Effect of URI1 knockdown on proteins co-purifying with FLAG-tagged PP1-alpha in human HEK293T cells

URI1 is an unconventional prefoldin and PAQosome subunit that also binds protein phosphatase 1 (PP1). Here FLAG-tagged PPP1CA was purified from HEK293T cells treated with siRNA against URI1 and compared with purifications from cells treated with a non-targeting siRNA. Proteins that co-purify less after knockdown are candidates for reaching PP1 through URI1.

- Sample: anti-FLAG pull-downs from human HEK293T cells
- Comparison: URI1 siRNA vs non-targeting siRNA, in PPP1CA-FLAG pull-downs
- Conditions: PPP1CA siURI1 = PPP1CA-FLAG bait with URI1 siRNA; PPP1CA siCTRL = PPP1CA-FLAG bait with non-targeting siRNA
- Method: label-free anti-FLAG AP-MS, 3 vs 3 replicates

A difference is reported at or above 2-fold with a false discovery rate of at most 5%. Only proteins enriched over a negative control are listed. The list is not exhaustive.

Of 444 proteins tested, none was higher and 4 lower in “PPP1CA siURI1” than in “PPP1CA siCTRL”.

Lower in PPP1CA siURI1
RUVBL1 (RuvB-like 1): 2.9x, 3/3 agree; POLR2E (DNA-directed RNA polymerases I, II, and III subunit RPABC1): 2.6x, 3/3 agree; DNAAF10 (Dynein axonemal assembly factor 10): 2.3x, 3/3 agree; PDRG1 (p53 and DNA damage-regulated protein 1): 2.3x, 3/3 agree.

The proteins that decrease significantly, RUVBL1, the RNA polymerase subunit POLR2E (RPB5, a direct URI1 partner), DNAAF10 and PDRG1, are all URI1 or PAQosome associates. URI1 itself was only partly depleted in the purifications, so the effects are likely underestimates.